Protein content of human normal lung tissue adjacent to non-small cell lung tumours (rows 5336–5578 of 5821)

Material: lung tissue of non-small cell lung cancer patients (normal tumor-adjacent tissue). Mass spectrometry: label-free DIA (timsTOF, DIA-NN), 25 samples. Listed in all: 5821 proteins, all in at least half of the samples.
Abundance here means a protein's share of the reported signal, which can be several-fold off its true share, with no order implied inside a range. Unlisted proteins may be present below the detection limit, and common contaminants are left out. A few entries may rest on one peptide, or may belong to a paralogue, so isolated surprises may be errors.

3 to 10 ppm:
Protein AAR2 homolog (AAR2); Actin-binding LIM protein 3 (ABLIM3); Adenylate kinase isoenzyme 6 (AK6); RNA demethylase ALKBH5 (ALKBH5); Anaphase-promoting complex subunit 5 (ANAPC5); AP-3 complex subunit sigma-2 (AP3S2); Aquaporin-3 (AQP3); ADP-ribosylation factor-related protein 1 (ARFRP1); Rho GTPase-activating protein 10 (ARHGAP10); Rho guanine nucleotide exchange factor 10-like protein (ARHGEF10L); ASNSD1 upstream open reading frame protein (ASDURF); Probable phospholipid-transporting ATPase IIB (ATP9B/ATP9A); Bcl-2-like protein 2 (BCL2L2); Biorientation of chromosomes in cell division protein 1-like 1 (BOD1L1); Bromodomain-containing protein 2 (BRD2); Uncharacterized protein C6orf47 (C6orf47); Calcium-binding and coiled-coil domain-containing protein 2 (CALCOCO2); Caskin-2 (CASKIN2); Girdin (CCDC88A); Coiled-coil domain-containing protein 97 (CCDC97); CCN family member 1 (CCN1).
CCN family member 2 (CCN2); Cytidine deaminase (CDA); COP9 signalosome complex subunit 9 (COPS9); Cleavage stimulation factor subunit 2 tau variant (CSTF2T); Beta-catenin-interacting protein 1 (CTNNBIP1); Cytochrome P450 1B1 (CYP1B1); Cytochrome P450 4X1 (CYP4X1); ATP-dependent RNA helicase DDX51 (DDX51); Probable ATP-dependent RNA helicase DDX56 (DDX56); DENN domain-containing protein 2B (DENND2B); Dehydrogenase/reductase SDR family member 9 (DHRS9); Divergent protein kinase domain 2A (DIPK2A); tRNA-dihydrouridine(47) synthase [NAD(P)(+)]-like (DUS3L); Evolutionarily conserved signaling intermediate in Toll pathway, mitochondrial (ECSIT); Engulfment and cell motility protein 3 (ELMO3); Exosome complex component RRP46 (EXOSC5); Prolyl endopeptidase FAP (FAP); Nucleolar GTP-binding protein 2 (GNL2); Glypican-6 (GPC6); GSK3B-interacting protein (GSKIP); Transcription initiation factor IIE subunit beta (GTF2E2).
Protein HEG homolog 1 (HEG1); BLOC-2 complex member HPS6 (HPS6); Insulin-like growth factor-binding protein 6 (IGFBP6); Immunoglobulin heavy variable 1-18 (IGHV1-18); U3 small nucleolar ribonucleoprotein protein IMP3 (IMP3); Indolethylamine N-methyltransferase (INMT); Integrator complex subunit 6 (INTS6); Inositol 1,4,5-triphosphate receptor associated 2 (IRAG2); Histone acetyltransferase KAT7 (KAT7); Serine/threonine-protein kinase LMTK2 (LMTK2); Phosphatidate phosphatase LPIN2 (LPIN2); Leucine-rich repeat and calponin homology domain-containing protein 1 (LRCH1); Mannosyl-oligosaccharide 1,2-alpha-mannosidase IB (MAN1A2); Acyl-coenzyme A thioesterase MBLAC2 (MBLAC2); NADP-dependent malic enzyme, mitochondrial (ME3); Menin (MEN1); N(6)-adenosine-methyltransferase catalytic subunit METTL3 (METTL3); MICAL-like protein 2 (MICALL2); Macrophage-expressed gene 1 protein (MPEG1); Myelin protein zero-like protein 2 (MPZL2); RNA-binding protein Musashi homolog 1 (MSI1/MSI2).
Methylsterol monooxygenase 1 (MSMO1); Phosphatidylinositol-3-phosphate phosphatase MTMR1 (MTMR1); Multivesicular body subunit 12B (MVB12B); N-alpha-acetyltransferase 35, NatC auxiliary subunit (NAA35); Neutrophil cytosol factor 1 (NCF1); NCK-interacting protein with SH3 domain (NCKIPSD); MKI67 FHA domain-interacting nucleolar phosphoprotein (NIFK); Ninjurin-1 (NINJ1); Nitric oxide synthase 3 (NOS3); Nuclear receptor subfamily 2 group C member 2 (NR2C2); COUP transcription factor 2 (NR2F2); Oxysterol-binding protein-related protein 10 (OSBPL10); Pantothenate kinase 2, mitochondrial (PANK2); PAX3- and PAX7-binding protein 1 (PAXBP1); mRNA (2'-O-methyladenosine-N(6)-)-methyltransferase (PCIF1); Peroxisomal biogenesis factor 19 (PEX19); E3 SUMO-protein ligase PIAS1 (PIAS1); Piezo-type mechanosensitive ion channel component 1 (PIEZO1); GPI ethanolamine phosphate transferase 3, catalytic subunit (PIGO); Phosphoinositide 3-kinase adapter protein 1 (PIK3AP1); Polycystin-2 (PKD2).
Phospholipase D2 (PLD2); Serine/threonine-protein phosphatase 2A 55 kDa regulatory subunit B delta isoform (PPP2R2D); Phosphatidylinositol 3,4,5-trisphosphate-dependent Rac exchanger 1 protein (PREX1); Serine/threonine-protein kinase D1 (PRKD1); Pre-mRNA-processing factor 39 (PRPF39); Protein PRRC2A (PRRC2A); Tyrosine-protein phosphatase non-receptor type 2 (PTPN2); RNA binding protein fox-1 homolog 2 (RBFOX2/RBFOX1); RNA-binding protein 42 (RBM42); Replication factor C subunit 1 (RFC1); DNA-binding protein RFX5 (RFX5); RAB7A-interacting MON1-CCZ1 complex subunit 1 (RIMOC1); Ras and Rab interactor 1 (RIN1); Receptor-interacting serine/threonine-protein kinase 3 (RIPK3); Regulator of MON1-CCZ1 complex (RMC1); Ribonuclease H2 subunit A (RNASEH2A); Reactive oxygen species modulator 1 (ROMO1); Tyrosine-protein kinase transmembrane receptor ROR2 (ROR2); Regulation of nuclear pre-mRNA domain-containing protein 1A (RPRD1A); Vesicle transport protein SFT2B (SFT2D2); Sorting nexin-29 (SNX29).
Sorting nexin-7 (SNX7); Mitochondrial inner membrane m-AAA protease component paraplegin (SPG7); Testican-2 (SPOCK2); Steroid receptor RNA activator 1 (SRA1); Synergin gamma (SYNRG); Transcription initiation factor TFIID subunit 7 (TAF7); Telomerase protein component 1 (TEP1); Transmembrane 4 L6 family member 1 (TM4SF1); TNFAIP3-interacting protein 2 (TNIP2); Trafficking protein particle complex subunit 2 (TRAPPC2/TRAPPC2B); Tripartite motif-containing protein 5 (TRIM5); E3 ubiquitin-protein ligase TRIM65 (TRIM65); tRNA (guanine(26)-N(2))-dimethyltransferase (TRMT1); Ubiquitin-conjugating enzyme E2 J1 (UBE2J1); Ubiquitin carboxyl-terminal hydrolase 48 (USP48); V-set and immunoglobulin domain-containing protein 2 (VSIG2); Actin-binding protein WASF3 (WASF3/WASF2); WD repeat domain phosphoinositide-interacting protein 4 (WDR45); WD repeat domain phosphoinositide-interacting protein 3 (WDR45B); WD repeat-containing protein 75 (WDR75); Zinc finger CCCH domain-containing protein 4 (ZC3H4).
Zinc finger CCCH domain-containing protein 7B (ZC3H7B); Zinc finger CCCH-type antiviral protein 1-like (ZC3HAV1L); MYND-type zinc finger-containing chromatin reader ZMYND8 (ZMYND8); Zinc finger protein 787 (ZNF787).

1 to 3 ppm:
Actin-related protein 5 (ACTR5); Disintegrin and metalloproteinase domain-containing protein 9 (ADAM9); Anaphase-promoting complex subunit 2 (ANAPC2); Ankyrin repeat and KH domain-containing protein 1 (ANKHD1); Ankyrin repeat domain-containing protein 22 (ANKRD22); AP-5 complex subunit beta-1 (AP5B1); AP-5 complex subunit zeta-1 (AP5Z1); DNA dC->dU-editing enzyme APOBEC-3F (APOBEC3F); Cotranscriptional regulator ARB2A (ARB2A); Rho GTPase-activating protein 26 (ARHGAP26); Rho GTPase-activating protein 6 (ARHGAP6); Arylsulfatase L (ARSL); Arf-GAP with SH3 domain, ANK repeat and PH domain-containing protein 2 (ASAP2); ATP synthase mitochondrial F1 complex assembly factor 1 (ATPAF1); BCAS3 microtubule associated cell migration factor (BCAS3); Biogenesis of lysosome-related organelles complex 1 subunit 6 (BLOC1S6); Integrator complex assembly factor BRAT1 (BRAT1); C2 domain-containing protein 2 (C2CD2); Calpain-9 (CAPN9); Coiled-coil domain-containing protein 91 (CCDC91); Cerebral cavernous malformations 2 protein (CCM2); Cyclin-K (CCNK); Cyclin-Y-like protein 1 (CCNYL1); Cadherin EGF LAG seven-pass G-type receptor 1 (CELSR1); Neural cell adhesion molecule L1-like protein (CHL1).
Calmin (CLMN); CCR4-NOT transcription complex subunit 11 (CNOT11); Peroxisomal carnitine O-octanoyltransferase (CROT); Alpha-catulin (CTNNAL1); Pre-mRNA-splicing factor CWC22 homolog (CWC22); Transmembrane ascorbate-dependent reductase CYB561 (CYB561); DENN domain-containing protein 2D (DENND2D); Deoxyhypusine synthase (DHPS); Dickkopf-related protein 3 (DKK3); EF-hand domain-containing protein D1 (EFHD1); Ephrin type-B receptor 3 (EPHB3/EPHB4); Nuclease EXOG, mitochondrial (EXOG); Exosome complex component RRP42 (EXOSC7); Protein FAM98C (FAM98C); rRNA-processing protein FCF1 homolog (FCF1); Polyphosphoinositide phosphatase (FIG4); FUN14 domain-containing protein 1 (FUNDC1); GPALPP motifs-containing protein 1 (GPALPP1); Glutathione peroxidase 7 (GPX7); Glucoside xylosyltransferase 1 (GXYLT1); Hypoxia-inducible factor 1-alpha inhibitor (HIF1AN); Serine protease HTRA3 (HTRA3); Integrator complex subunit 5 (INTS5); Integrator complex subunit 8 (INTS8); Transcription factor JunB (JUNB).
KN motif and ankyrin repeat domain-containing protein 4 (KANK4); Kinesin-like protein KIF13A (KIF13A/KIF13B); Kinesin-like protein KIF3A (KIF3A); Leukocyte immunoglobulin-like receptor subfamily B member 5 (LILRB5); Mediator of RNA polymerase II transcription subunit 18 (MED18); Mediator of RNA polymerase II transcription subunit 23 (MED23); eEF1A lysine and N-terminal methyltransferase (METTL13); MIF4G domain-containing protein (MIF4GD); Misshapen-like kinase 1 (MINK1); Matrix metalloproteinase-19 (MMP19); Large ribosomal subunit protein uL30m (MRPL30); Large ribosomal subunit protein bL35m (MRPL35); NEDD4-binding protein 1 (N4BP1); NGFI-A-binding protein 2 (NAB2); NHL repeat-containing protein 3 (NHLRC3); Ribosome biogenesis protein NSA2 homolog (NSA2); Oxidized purine nucleoside triphosphate hydrolase (NUDT1); Metalloendopeptidase OMA1, mitochondrial (OMA1); 3',5'-cyclic-AMP phosphodiesterase 4D (PDE4D); Phosphatidylinositol 4,5-bisphosphate 3-kinase catalytic subunit delta isoform (PIK3CD); Phosphoinositide-3-kinase-interacting protein 1 (PIK3IP1); Phosphatidylinositol 4-phosphate 5-kinase type-1 gamma (PIP5K1C); Phospholipase D1 (PLD1); POU domain, class 2, transcription factor 1 (POU2F1); Protein preY, mitochondrial (PYURF).
Sulfhydryl oxidase 2 (QSOX2); Ras GTPase-activating protein 2 (RASA2); Proto-oncogene c-Rel (REL); Ribosomal oxygenase 1 (RIOX1); E3 ubiquitin-protein ligase RNF14 (RNF14); RRP15-like protein (RRP15); Sphingosine 1-phosphate receptor 2 (S1PR2); Splicing factor, arginine/serine-rich 19 (SCAF1); Solute carrier family 15 member 4 (SLC15A4); Mitochondrial glutathione transporter SLC25A40 (SLC25A40); Proton-coupled zinc antiporter SLC30A5 (SLC30A5); Large neutral amino acids transporter small subunit 4 (SLC43A2); SWI/SNF-related matrix-associated actin-dependent regulator of chromatin subfamily D member 1 (SMARCD1); Smad nuclear-interacting protein 1 (SNIP1); Transcription factor Sp3 (SP3); Kunitz-type protease inhibitor 2 (SPINT2); S1 RNA-binding domain-containing protein 1 (SRBD1); Serine racemase (SRR); SURP and G-patch domain-containing protein 1 (SUGP1); Rho GTPase-activating protein SYDE1 (SYDE1); Transcription initiation factor TFIID subunit 4 (TAF4); TBC1 domain family member 10B (TBC1D10B); TBC1 domain family member 20 (TBC1D20); Ribosome quality control complex subunit TCF25 (TCF25); Tectonin beta-propeller repeat-containing protein 1 (TECPR1).
tRNA (guanine(6)-N(2))-methyltransferase THUMP3 (THUMPD3); Transmembrane protein 128 (TMEM128); TOX high mobility group box family member 4 (TOX4); TNF receptor-associated factor 6 (TRAF6); Tripartite motif-containing protein 16 (TRIM16); tRNA (guanine(27)-N(2))-dimethyltransferase (TRMT1L); Tetratricopeptide repeat protein 7B (TTC7B); Tetratricopeptide repeat protein 9C (TTC9C); Gamma-tubulin complex component 4 (TUBGCP4); Thioredoxin domain-containing protein 15 (TXNDC15); E3 ubiquitin-protein ligase UBR3 (UBR3); Zinc finger Y-chromosomal protein (ZFY/ZFX); Zinc fingers and homeoboxes protein 2 (ZHX2).